## VIT_01s0011g01900, GST C-terminal domain-containing protein in Vitis vinifera [F6HFS2]

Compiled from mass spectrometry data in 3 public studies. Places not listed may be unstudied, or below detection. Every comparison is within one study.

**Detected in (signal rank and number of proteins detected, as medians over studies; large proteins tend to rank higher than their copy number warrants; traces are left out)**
  berry skin (Vitis vinifera with Vitis labrusca) — no. 330 of 820 (1 study)
  berry skin (Vitis vinifera with Vitis berlandieri with Vitis riparia) — no. 390 of 1000 (1 study)
  leaf petiole (Vitis vinifera with Grapevine red blotch virus) — no. 910 of 4000 (1 study)
  leaf petiole — no. 980 of 3900 (1 study)
  berry skin — no. 520 of 1000 (1 study)
  berry mesocarp — no. 800 of 1400 (1 study)
  leaf (Vitis vinifera with Grapevine red blotch virus) — no. 1400 of 2400 (1 study)
  leaf — no. 1500 of 2300 (1 study)
  young leaf (Vitis vinifera with Grapevine red blotch virus) — no. 1600 of 2400 (1 study)

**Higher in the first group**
  berry mesocarp of Niagara Rosada grapevine | veraison vs pre-veraison | 2-fold (n=3)

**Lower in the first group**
  berry mesocarp of Niagara Rosada grapevine | post-veraison vs veraison | 1.8-fold (n=3)